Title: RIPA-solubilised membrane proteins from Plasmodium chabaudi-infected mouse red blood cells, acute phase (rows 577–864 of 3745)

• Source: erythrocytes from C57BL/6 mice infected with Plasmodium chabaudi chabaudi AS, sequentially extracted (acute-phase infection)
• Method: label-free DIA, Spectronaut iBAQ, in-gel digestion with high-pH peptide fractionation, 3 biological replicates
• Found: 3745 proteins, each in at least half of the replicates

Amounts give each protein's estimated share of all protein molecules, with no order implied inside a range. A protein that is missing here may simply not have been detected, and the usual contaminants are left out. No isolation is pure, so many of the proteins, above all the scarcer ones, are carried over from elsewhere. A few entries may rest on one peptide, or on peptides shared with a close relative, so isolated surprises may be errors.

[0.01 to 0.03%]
gene	description	matched species	known location
Abhd12	Lysophosphatidylserine lipase ABHD12	Mus musculus	endoplasmic reticulum and mitochondrion
Ache	Acetylcholinesterase	Mus musculus	synapse and secreted
Acot2	Acyl-coenzyme A thioesterase 2, mitochondrial	Mus musculus	mitochondrion
Acot7	Cytosolic acyl coenzyme A thioester hydrolase	Mus musculus	cytoplasm and cytosol
Acot9	Acyl-coenzyme A thioesterase 9, mitochondrial	Mus musculus	mitochondrion
Adgrg1	Adhesion G-protein coupled receptor G1	Mus musculus	cell membrane and secreted
Adh5	Alcohol dehydrogenase class-3	Mus musculus	cytoplasm
Adpgk	ADP-dependent glucokinase	Mus musculus	secreted
Agps	Alkyldihydroxyacetonephosphate synthase, peroxisomal	Mus musculus	peroxisome
Ak2	Adenylate kinase 2, mitochondrial	Mus musculus	mitochondrion
Aldh1a7	Aldehyde dehydrogenase, cytosolic 1	Mus musculus	cytoplasm
Aldh1b1	Aldehyde dehydrogenase X, mitochondrial	Mus musculus	mitochondrion
Aldh4a1	Delta-1-pyrroline-5-carboxylate dehydrogenase, mitochondrial	Mus musculus	mitochondrion
Arf6	ADP-ribosylation factor 6	Mus musculus	cytoplasm and cytosol
Armc10	Armadillo repeat-containing protein 10	Mus musculus	endoplasmic reticulum and mitochondrion
Arpc3	Actin-related protein 2/3 complex subunit 3	Mus musculus	cytoplasm and cytoskeleton
Asph	Aspartyl/asparaginyl beta-hydroxylase	Mus musculus	endoplasmic reticulum and sarcoplasmic reticulum membrane
Atad1	Outer mitochondrial transmembrane helix translocase	Mus musculus	mitochondrion and peroxisome
Atl2	Atlastin-2	Mus musculus	endoplasmic reticulum
Atp2a1	Sarcoplasmic/endoplasmic reticulum calcium ATPase 1	Mus musculus	endoplasmic reticulum and sarcoplasmic reticulum membrane
Atp6v1e1	V-type proton ATPase subunit E 1	Mus musculus	apical cell membrane and cytoplasmic vesicle
Aup1	Lipid droplet-regulating VLDL assembly factor AUP1	Mus musculus	endoplasmic reticulum and lipid droplet
Bcs1l	Mitochondrial chaperone BCS1	Mus musculus	mitochondrion
Bdh1	D-beta-hydroxybutyrate dehydrogenase, mitochondrial	Mus musculus	mitochondrion
C2cd2l	Phospholipid transfer protein C2CD2L	Mus musculus	endoplasmic reticulum and cell membrane
Capn1	Calpain-1 catalytic subunit	Mus musculus	cytoplasm and cell membrane
Capns1	Calpain small subunit 1	Mus musculus	cytoplasm and cell membrane
Cat	Catalase	Mus musculus	peroxisome
Ccdc51	Mitochondrial potassium channel	Mus musculus	mitochondrion
Cd82	CD82 antigen	Mus musculus	cell membrane and cytoplasmic vesicle
Cd93	Complement component C1q receptor	Mus musculus	cell membrane
Cept1	Choline/ethanolaminephosphotransferase 1	Mus musculus	endoplasmic reticulum and nucleus
Clcn3	H(+)/Cl(-) exchange transporter 3	Mus musculus	cytoplasmic vesicle and secretory vesicle membrane
Clptm1	Putative lipid scramblase CLPTM1	Mus musculus	membrane
Clybl	Citramalyl-CoA lyase, mitochondrial	Mus musculus	mitochondrion
Cnst	Consortin	Mus musculus	cell membrane and Golgi
Comt	Catechol O-methyltransferase	Mus musculus	cytoplasm and cell membrane
Cox17	Cytochrome c oxidase copper chaperone	Mus musculus	mitochondrion and cytoplasm
Cpne2	Copine-2	Mus musculus	cytoplasm and nucleus
Cyb5b	Cytochrome b5 type B	Mus musculus	mitochondrion
Cyb5r1	NADH-cytochrome b5 reductase 1	Mus musculus	membrane
Cybc1	Cytochrome b-245 chaperone 1	Mus musculus	endoplasmic reticulum
Cycs	Cytochrome c, somatic	Mus musculus	mitochondrion
Cyp20a1	Cytochrome P450 20A1	Mus musculus	membrane
Daglb	Diacylglycerol lipase-beta	Mus musculus	cell membrane
Dhodh	Dihydroorotate dehydrogenase (quinone), mitochondrial	Mus musculus	mitochondrion
Dhrs7b	Dehydrogenase/reductase SDR family member 7B	Mus musculus	endoplasmic reticulum
Dnajb11	DnaJ homolog subfamily B member 11	Mus musculus	endoplasmic reticulum
Dpm1	Dolichol-phosphate mannosyltransferase subunit 1	Mus musculus	endoplasmic reticulum
Ech1	Delta(3,5)-Delta(2,4)-dienoyl-CoA isomerase, mitochondrial	Mus musculus	mitochondrion and peroxisome
Echs1	Enoyl-CoA hydratase, mitochondrial	Mus musculus	mitochondrion
Eci1	Enoyl-CoA delta isomerase 1, mitochondrial	Mus musculus	mitochondrion
Efr3a	Protein EFR3 homolog A	Mus musculus	cell membrane and cytoplasm
Eif3e	Eukaryotic translation initiation factor 3 subunit E	Mus musculus	cytoplasm and nucleus
Emc8	ER membrane protein complex subunit 8	Mus musculus	endoplasmic reticulum
Emd	Emerin	Mus musculus	nucleus
Ergic1	Endoplasmic reticulum-Golgi intermediate compartment protein 1	Mus musculus	endoplasmic reticulum and Golgi
Erlin2	Erlin-2	Mus musculus	endoplasmic reticulum
Erp44	Endoplasmic reticulum resident protein 44	Mus musculus	endoplasmic reticulum
Esam	Endothelial cell-selective adhesion molecule	Mus musculus	cell junction and adherens junction
Exoc3l4	Exocyst complex component 3-like protein 4	Mus musculus	
Faf2	FAS-associated factor 2	Mus musculus	cytoplasm and lipid droplet
Fcer1g	High affinity immunoglobulin epsilon receptor subunit gamma	Mus musculus	cell membrane
Fmo5	Flavin-containing monooxygenase 5	Mus musculus	microsome membrane and endoplasmic reticulum
Fth1	Ferritin heavy chain	Mus musculus	cytoplasm and cytoplasmic vesicle
Fundc2	FUN14 domain-containing protein 2	Mus musculus	mitochondrion and nucleus
Ganab	Neutral alpha-glucosidase AB	Mus musculus	endoplasmic reticulum and Golgi
Gatd3	Glutamine amidotransferase-like class 1 domain-containing protein 3, mitochondrial	Mus musculus	mitochondrion
Gcdh	Glutaryl-CoA dehydrogenase, mitochondrial	Mus musculus	mitochondrion
Gcsam	Germinal center-associated signaling and motility protein	Mus musculus	cytoplasm and cell membrane
Gfm1	Elongation factor G, mitochondrial	Mus musculus	mitochondrion
Gk	Glycerol kinase	Mus musculus	mitochondrion and nucleus
Glrx3	Glutaredoxin-3	Mus musculus	cytoplasm and cytosol
Gosr2	Golgi SNAP receptor complex member 2	Mus musculus	Golgi and endoplasmic reticulum
Gp6	Platelet glycoprotein VI	Mus musculus	cell membrane
Gpx4	Phospholipid hydroperoxide glutathione peroxidase GPX4	Mus musculus	mitochondrion and cytoplasm
H4c1	Histone H4	Mus musculus	nucleus and chromosome
Hadh	Hydroxyacyl-coenzyme A dehydrogenase, mitochondrial	Mus musculus	mitochondrion and nucleus
Hagh	Hydroxyacylglutathione hydrolase, mitochondrial	Mus musculus	mitochondrion and cytoplasm
Hibadh	3-hydroxyisobutyrate dehydrogenase, mitochondrial	Mus musculus	mitochondrion
Hmox2	Heme oxygenase 2	Mus musculus	microsome membrane and endoplasmic reticulum
Hsp90ab1	Heat shock protein HSP 90-beta	Mus musculus	cytoplasm and melanosome
Hycc1	Hyccin	Mus musculus	cytoplasm and cytosol
Iars2	Isoleucine--tRNA ligase, mitochondrial	Mus musculus	mitochondrion
Iba57	Iron-sulfur cluster assembly factor IBA57, mitochondrial	Mus musculus	mitochondrion
Ifitm3	Interferon-induced transmembrane protein 3	Mus musculus	cell membrane and late endosome membrane
Itga5	Integrin alpha-5	Mus musculus	cell membrane and cell junction
Itgal	Integrin alpha-L	Mus musculus	cell membrane
Lat	Linker for activation of T-cells family member 1	Mus musculus	cell membrane
Litaf	Lipopolysaccharide-induced tumor necrosis factor-alpha factor homolog	Mus musculus	cytoplasm and nucleus
Lrpprc	Leucine-rich PPR motif-containing protein, mitochondrial	Mus musculus	mitochondrion and nucleus
Lrrc32	Transforming growth factor beta activator LRRC32	Mus musculus	cell membrane and cell surface
Magt1	Dolichyl-diphosphooligosaccharide--protein glycosyltransferase subunit MAGT1	Mus musculus	cell membrane and endoplasmic reticulum
Manf	Mesencephalic astrocyte-derived neurotrophic factor	Mus musculus	secreted and endoplasmic reticulum
Mfsd2b	Sphingosine-1-phosphate transporter MFSD2B	Mus musculus	cell membrane
Mrpl11	Large ribosomal subunit protein uL11m	Mus musculus	mitochondrion
Mrpl13	Large ribosomal subunit protein uL13m	Mus musculus	mitochondrion
Mrpl15	Large ribosomal subunit protein uL15m	Mus musculus	mitochondrion
Mrpl18	Large ribosomal subunit protein uL18m	Mus musculus	mitochondrion
Mrpl24	Large ribosomal subunit protein uL24m	Mus musculus	mitochondrion
Mrpl37	Large ribosomal subunit protein mL37	Mus musculus	mitochondrion
Mrpl4	Large ribosomal subunit protein uL4m	Mus musculus	mitochondrion
Mrps23	Small ribosomal subunit protein mS23	Mus musculus	mitochondrion
Mrps27	Small ribosomal subunit protein mS27	Mus musculus	cytoplasm and mitochondrion
Mrps30	Large ribosomal subunit protein mL65	Mus musculus	mitochondrion
Mrps34	Small ribosomal subunit protein mS34	Mus musculus	mitochondrion
Mtdh	Protein LYRIC	Mus musculus	endoplasmic reticulum and nucleus
Mtx2	Metaxin-2	Mus musculus	mitochondrion
Myl9	Myosin regulatory light polypeptide 9	Mus musculus	cytoplasm and cytoskeleton
Nadk2	NAD kinase 2, mitochondrial	Mus musculus	mitochondrion
Ncln	BOS complex subunit NCLN	Mus musculus	endoplasmic reticulum
Ndufa3	NADH dehydrogenase [ubiquinone] 1 alpha subcomplex subunit 3	Mus musculus	mitochondrion
Ndufa6	NADH dehydrogenase [ubiquinone] 1 alpha subcomplex subunit 6	Mus musculus	mitochondrion
Ndufaf2	NADH dehydrogenase [ubiquinone] 1 alpha subcomplex assembly factor 2	Mus musculus	mitochondrion
Nfs1	Cysteine desulfurase	Mus musculus	mitochondrion
Nfu1	NFU1 iron-sulfur cluster scaffold homolog, mitochondrial	Mus musculus	mitochondrion and cytoplasm
Nipsnap2	Protein NipSnap homolog 2	Mus musculus	mitochondrion and cytoplasm
Nipsnap3b	Protein NipSnap homolog 3B	Mus musculus	cytoplasm and cytosol
Nmnat3	Nicotinamide/nicotinic acid mononucleotide adenylyltransferase 3	Mus musculus	mitochondrion
Nomo1	BOS complex subunit NOMO1	Mus musculus	endoplasmic reticulum
Opa1	Dynamin-like GTPase OPA1, mitochondrial	Mus musculus	mitochondrion
Osbpl8	Oxysterol-binding protein-related protein 8	Mus musculus	endoplasmic reticulum and nucleus
PC000391.02.0	Small ribosomal subunit protein uS2	Plasmodium chabaudi	cytoplasm
Pcca	Propionyl-CoA carboxylase alpha chain, mitochondrial	Mus musculus	mitochondrion
Pccb	Propionyl-CoA carboxylase beta chain, mitochondrial	Mus musculus	mitochondrion
PCHAS_0200061	fam-a protein	Plasmodium chabaudi	
PCHAS_0208300	nucleoside transporter 4, putative	Plasmodium chabaudi	
PCHAS_0410700	ATP synthase F0 subunit d-like protein, putative	Plasmodium chabaudi	
PCHAS_0603000	mitochondrial phosphate carrier protein, putative	Plasmodium chabaudi	
PCHAS_0625100	tryptophan-rich protein	Plasmodium chabaudi	
PCHAS_0626100	fam-a protein	Plasmodium chabaudi	
PCHAS_0709700	conserved Plasmodium protein, unknown function	Plasmodium chabaudi	
PCHAS_0720300	conserved protein, unknown function	Plasmodium chabaudi	
PCHAS_0803700	40S ribosomal protein S29, putative	Plasmodium chabaudi	
PCHAS_0814500	elongation factor 1-beta, putative	Plasmodium chabaudi	
PCHAS_0818000	RNA-binding protein musashi, putative	Plasmodium chabaudi	
PCHAS_0834700	mitochondrial-processing peptidase subunit beta, putative	Plasmodium chabaudi	
PCHAS_1012200	DNA topoisomerase 2, putative	Plasmodium chabaudi	
PCHAS_1118100	cell division cycle protein 48 homologue, putative	Plasmodium chabaudi	
PCHAS_1200900	fam-a protein	Plasmodium chabaudi	
PCHAS_1210900	PRE-binding protein, putative	Plasmodium chabaudi	
PCHAS_1217200	peptidyl-prolyl cis-trans isomerase, putative	Plasmodium chabaudi	
PCHAS_1244000	conserved Plasmodium protein, unknown function	Plasmodium chabaudi	
PCHAS_1303600	fam-a protein	Plasmodium chabaudi	
PCHAS_1319000	rhoptry neck protein 2, putative	Plasmodium chabaudi	
PCHAS_1358900	sodium-dependent phosphate transporter, putative	Plasmodium chabaudi	
PCHAS_1361800	endoplasmic reticulum chaperone GRP170, putative	Plasmodium chabaudi	
PCHAS_1422100	conserved Plasmodium protein, unknown function	Plasmodium chabaudi	
PCHAS_1426100	conserved protein, unknown function	Plasmodium chabaudi	
PCHAS_1443700	parasitophorous vacuolar protein 2, putative	Plasmodium chabaudi	
PCHAS_1454800	conserved Plasmodium protein, unknown function	Plasmodium chabaudi	
PCHAS_1467100	rhoptry neck protein 3, putative	Plasmodium chabaudi	
PCHAS_1468100	cytoadherence linked asexual protein, putative	Plasmodium chabaudi	
Pcyox1l	Prenylcysteine oxidase 1-like	Mus musculus	secreted
Pdcd6	Programmed cell death protein 6	Mus musculus	endoplasmic reticulum and cytoplasmic vesicle
Pdhx	Pyruvate dehydrogenase protein X component, mitochondrial	Mus musculus	mitochondrion
Pdia4	Protein disulfide-isomerase A4	Mus musculus	endoplasmic reticulum and melanosome
Pgam5	Serine/threonine-protein phosphatase PGAM5, mitochondrial	Mus musculus	mitochondrion
Plpp1	Phospholipid phosphatase 1	Mus musculus	cell membrane and apical cell membrane
Pmpca	Mitochondrial-processing peptidase subunit alpha	Mus musculus	mitochondrion
Pmpcb	Mitochondrial-processing peptidase subunit beta	Mus musculus	mitochondrion
Pnpt1	Polyribonucleotide nucleotidyltransferase 1, mitochondrial	Mus musculus	cytoplasm and mitochondrion
Por	NADPH--cytochrome P450 reductase	Mus musculus	endoplasmic reticulum
Ppp1ca	Serine/threonine-protein phosphatase PP1-alpha catalytic subunit	Mus musculus	cytoplasm and nucleus
Prdx1	Peroxiredoxin-1	Mus musculus	cytoplasm
Prdx4	Peroxiredoxin-4	Mus musculus	cytoplasm and endoplasmic reticulum
Preb	Guanine nucleotide-exchange factor SEC12	Mus musculus	endoplasmic reticulum and nucleus
Prkar2b	cAMP-dependent protein kinase type II-beta regulatory subunit	Mus musculus	cytoplasm and cell membrane
Prkcsh	Glucosidase 2 subunit beta	Mus musculus	endoplasmic reticulum
Ptprj	Receptor-type tyrosine-protein phosphatase eta	Mus musculus	cell membrane and cell projection
Rabl3	Rab-like protein 3	Mus musculus	
Rap2c	Ras-related protein Rap-2c	Mus musculus	cytoplasm and recycling endosome membrane
Rhof	Rho-related GTP-binding protein RhoF	Mus musculus	cell membrane and cytoplasm
Rhot2	Mitochondrial Rho GTPase 2	Mus musculus	mitochondrion
Rpl10	Large ribosomal subunit protein uL16	Mus musculus	cytoplasm
Rpl13a	Large ribosomal subunit protein uL13	Mus musculus	cytoplasm
Rpl15	Large ribosomal subunit protein eL15	Mus musculus	cytoplasm
Rpl17	Large ribosomal subunit protein uL22	Mus musculus	cytoplasm
Rpl19	Large ribosomal subunit protein eL19	Mus musculus	cytoplasm
Rpl26	Large ribosomal subunit protein uL24	Mus musculus	cytoplasm
Rpl27a	Large ribosomal subunit protein uL15	Mus musculus	cytoplasm
Rpl32	Large ribosomal subunit protein eL32	Mus musculus	cytoplasm
Rpl9	Large ribosomal subunit protein uL6	Mus musculus	cytoplasm
Rps10	Small ribosomal subunit protein eS10	Mus musculus	cytoplasm and nucleus
Rps13	Small ribosomal subunit protein uS15	Mus musculus	cytoplasm and nucleus
Rps14	Small ribosomal subunit protein uS11	Mus musculus	cytoplasm and nucleus
Rps4x	Small ribosomal subunit protein eS4	Mus musculus	cytoplasm and nucleus
Rps8	Small ribosomal subunit protein eS8	Mus musculus	cytoplasm and membrane
Rtn4ip1	NAD(P)H oxidoreductase RTN4IP1, mitochondrial	Mus musculus	mitochondrion
Scamp1	Secretory carrier-associated membrane protein 1	Mus musculus	Golgi and recycling endosome membrane
Scfd1	Sec1 family domain-containing protein 1	Mus musculus	cytoplasm and endoplasmic reticulum
Sdhc	Succinate dehydrogenase cytochrome b560 subunit, mitochondrial	Mus musculus	mitochondrion
Sfxn3	Sideroflexin-3	Mus musculus	mitochondrion
Slc25a1	Tricarboxylate transport protein, mitochondrial	Mus musculus	mitochondrion
Slc44a2	Choline transporter-like protein 2	Mus musculus	cell membrane and mitochondrion
Slc6a4	Sodium-dependent serotonin transporter	Mus musculus	cell membrane and endomembrane system
Slc7a1	High affinity cationic amino acid transporter 1	Mus musculus	cell membrane
Srprb	Signal recognition particle receptor subunit beta	Mus musculus	endoplasmic reticulum
Strn	Striatin	Mus musculus	cytoplasm and membrane
Stt3b	Dolichyl-diphosphooligosaccharide--protein glycosyltransferase subunit STT3B	Mus musculus	endoplasmic reticulum
Stx2	Syntaxin-2	Mus musculus	membrane
Stx4	Syntaxin-4	Mus musculus	cell membrane and cell projection
Suclg2	Succinate--CoA ligase [GDP-forming] subunit beta, mitochondrial	Mus musculus	mitochondrion
Syngr1	Synaptogyrin-1	Mus musculus	cytoplasmic vesicle and secretory vesicle
Syngr2	Synaptogyrin-2	Mus musculus	cytoplasmic vesicle membrane and cytoplasmic vesicle
Sypl1	Synaptophysin-like protein 1	Mus musculus	cytoplasmic vesicle membrane and melanosome
Tapt1	Transmembrane anterior posterior transformation protein 1	Mus musculus	cytoplasm and cytoskeleton
Tesc	Calcineurin B homologous protein 3	Mus musculus	nucleus and cytoplasm
Tfam	Transcription factor A, mitochondrial	Mus musculus	mitochondrion and nucleus
Timm23	Mitochondrial import inner membrane translocase subunit Tim23	Mus musculus	mitochondrion
Tm9sf2	Transmembrane 9 superfamily member 2	Mus musculus	endosome membrane and Golgi
Tm9sf3	Transmembrane 9 superfamily member 3	Mus musculus	membrane
Tmem160	Transmembrane protein 160	Mus musculus	mitochondrion
Tmem43	Transmembrane protein 43	Mus musculus	endoplasmic reticulum and nucleus
Tmx3	Protein disulfide-isomerase TMX3	Mus musculus	endoplasmic reticulum
Tmx4	Thioredoxin-related transmembrane protein 4	Mus musculus	nucleus and endoplasmic reticulum
Tnfsf14	Tumor necrosis factor ligand superfamily member 14	Mus musculus	cell membrane and secreted
Tor4a	Torsin-4A	Mus musculus	membrane
Tram1	Translocating chain-associated membrane protein 1	Mus musculus	endoplasmic reticulum
Trpv2	Transient receptor potential cation channel subfamily V member 2	Mus musculus	cell membrane and cytoplasm
Tsfm	Elongation factor Ts, mitochondrial	Mus musculus	mitochondrion
Tubb1	Tubulin beta-1 chain	Mus musculus	cytoplasm and cytoskeleton
Ube2j1	Ubiquitin-conjugating enzyme E2 J1	Mus musculus	endoplasmic reticulum
Vamp3	Vesicle-associated membrane protein 3	Mus musculus	early endosome membrane and recycling endosome membrane
Vamp7	Vesicle-associated membrane protein 7	Mus musculus	cytoplasmic vesicle and secretory vesicle membrane
Vti1b	Vesicle transport through interaction with t-SNAREs homolog 1B	Mus musculus	early endosome membrane and late endosome membrane
Xpo4	Exportin-4	Mus musculus	cytoplasm and nucleus
Zmpste24	CAAX prenyl protease 1 homolog	Mus musculus	endoplasmic reticulum and nucleus

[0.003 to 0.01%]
gene name	name	organism	known location
Abcc1	Multidrug resistance-associated protein 1	Mus musculus	cell membrane and basolateral cell membrane
Agpat4	1-acyl-sn-glycerol-3-phosphate acyltransferase delta	Mus musculus	endoplasmic reticulum
Agpat5	1-acyl-sn-glycerol-3-phosphate acyltransferase epsilon	Mus musculus	endoplasmic reticulum and nucleus
Aldh9a1	4-trimethylaminobutyraldehyde dehydrogenase	Mus musculus	cytoplasm and cytosol
Alg5	Dolichyl-phosphate beta-glucosyltransferase	Mus musculus	endoplasmic reticulum
Apmap	Adipocyte plasma membrane-associated protein	Mus musculus	membrane
Atp6v0c	V-type proton ATPase 16 kDa proteolipid subunit c	Mus musculus	cytoplasmic vesicle and clathrin-coated vesicle membrane
Cmpk2	UMP-CMP kinase 2, mitochondrial	Mus musculus	mitochondrion
Cpt1a	Carnitine O-palmitoyltransferase 1, liver isoform	Mus musculus	mitochondrion
Ctsb	Cathepsin B	Mus musculus	lysosome and melanosome
Dnaja3	DnaJ homolog subfamily A member 3, mitochondrial	Mus musculus	mitochondrion and cytoplasm
Dnajc3	DnaJ homolog subfamily C member 3	Mus musculus	endoplasmic reticulum
Eci2	Enoyl-CoA delta isomerase 2	Mus musculus	mitochondrion and peroxisome
Fyn	Tyrosine-protein kinase Fyn	Mus musculus	cytoplasm and nucleus
Gatm	Glycine amidinotransferase, mitochondrial	Mus musculus	mitochondrion
Golt1b	Vesicle transport protein GOT1B	Mus musculus	Golgi
Hccs	Holocytochrome c-type synthase	Mus musculus	mitochondrion and membrane
Icam4	Intercellular adhesion molecule 4	Mus musculus	cell membrane and secreted
Ilvbl	2-hydroxyacyl-CoA lyase 2	Mus musculus	endoplasmic reticulum
Kif2a	Kinesin-like protein KIF2A	Mus musculus	cytoplasm and cytoskeleton
Mpl	Thrombopoietin receptor	Mus musculus	cell membrane and Golgi
Mrpl23	Large ribosomal subunit protein uL23m	Mus musculus	mitochondrion
Mrpl39	Large ribosomal subunit protein mL39	Mus musculus	mitochondrion
Mrpl9	Large ribosomal subunit protein bL9m	Mus musculus	mitochondrion
PCHAS_0404700	transporter, putative	Plasmodium chabaudi	
PCHAS_0612800	succinyl-CoA ligase, putative	Plasmodium chabaudi	
PCHAS_0707000	DnaJ protein, putative	Plasmodium chabaudi	
PCHAS_0714000	3-oxo-5-alpha-steroid 4-dehydrogenase, putative	Plasmodium chabaudi	
PCHAS_0921200	ATP synthase F0 subunit b-like protein, putative	Plasmodium chabaudi	
PCHAS_0930400	aquaglyceroporin, putative	Plasmodium chabaudi	
PCHAS_1364700	nucleoside transporter 1, putative	Plasmodium chabaudi	
PCHAS_1406600	conserved protein, unknown function	Plasmodium chabaudi	
PCHAS_1411700	ATP synthase subunit gamma, mitochondrial, putative	Plasmodium chabaudi	
Pigq	Phosphatidylinositol N-acetylglucosaminyltransferase subunit Q	Mus musculus	membrane
Rhot1	Mitochondrial Rho GTPase 1	Mus musculus	mitochondrion
Rpl23	Large ribosomal subunit protein uL14	Mus musculus	cytoplasm
Rpl28	Large ribosomal subunit protein eL28	Mus musculus	cytoplasm
Rpl31	Large ribosomal subunit protein eL31	Mus musculus	cytoplasm
Rpl34	Large ribosomal subunit protein eL34	Mus musculus	cytoplasm and cytosol
Rpl5	Large ribosomal subunit protein uL18	Mus musculus	cytoplasm and nucleus
Rps16	Small ribosomal subunit protein uS9	Mus musculus	cytoplasm and nucleus
Sec61b	Protein transport protein Sec61 subunit beta	Mus musculus	endoplasmic reticulum
Slc1a5	Neutral amino acid transporter B(0)	Mus musculus	cell membrane and melanosome
Slc38a5	Sodium-coupled neutral amino acid transporter 5	Mus musculus	cell membrane
Slc43a3	Equilibrative nucleobase transporter 1	Mus musculus	basolateral cell membrane
Sppl2a	Signal peptide peptidase-like 2A	Mus musculus	late endosome membrane and lysosome
St3gal5	Lactosylceramide alpha-2,3-sialyltransferase	Mus musculus	Golgi
Surf1	Surfeit locus protein 1	Mus musculus	mitochondrion
Tmem256	Transmembrane protein 256	Mus musculus	membrane
Tmem86b	Lysoplasmalogenase TMEM86B	Mus musculus	endoplasmic reticulum and cytoplasm
Tmem9	Proton-transporting V-type ATPase complex assembly regulator TMEM9	Mus musculus	lysosome and late endosome membrane
Tmem9b	Transmembrane protein 9B	Mus musculus	lysosome and early endosome membrane
Tmx2	Thioredoxin-related transmembrane protein 2	Mus musculus	endoplasmic reticulum and mitochondrion
Tor1aip2	Torsin-1A-interacting protein 2	Mus musculus	endoplasmic reticulum and nucleus
Trim10	Tripartite motif-containing protein 10	Mus musculus	cytoplasm
Trpc6	Short transient receptor potential channel 6	Mus musculus	cell membrane
Ube2g2	Ubiquitin-conjugating enzyme E2 G2	Mus musculus	endoplasmic reticulum and lipid droplet
Vmp1	Vacuole membrane protein 1	Mus musculus	endoplasmic reticulum and cell membrane
Vps13a	Intermembrane lipid transfer protein VPS13A	Mus musculus	mitochondrion and endoplasmic reticulum
Yme1l1	ATP-dependent zinc metalloprotease YME1L1	Mus musculus	mitochondrion